**Beta-citrylglutamate synthase B (rimklb), Danio rerio [Q66HZ2]**

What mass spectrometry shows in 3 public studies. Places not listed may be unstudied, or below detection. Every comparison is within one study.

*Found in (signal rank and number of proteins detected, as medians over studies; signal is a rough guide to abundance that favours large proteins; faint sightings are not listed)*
retina; no. 840 of 1300 (1 study)
embryo; no. 2300 of 7700 (1 study)
PAC2 cells; no. 3500 of 6400 (1 study)

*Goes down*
zebrafish PAC2 embryonic cell line cultured cells; day 14 (stationary phase) vs day 8 (exponential phase): 1.7x (n=4)
zebrafish PAC2 embryonic cell line cultured cells; day 28 (late stationary phase) vs day 4 (early exponential phase): 2.4x (n=3)
zebrafish PAC2 embryonic cell line cultured cells; day 18 (early stationary phase) vs day 7 (mid-exponential phase): 1.7x (n=3)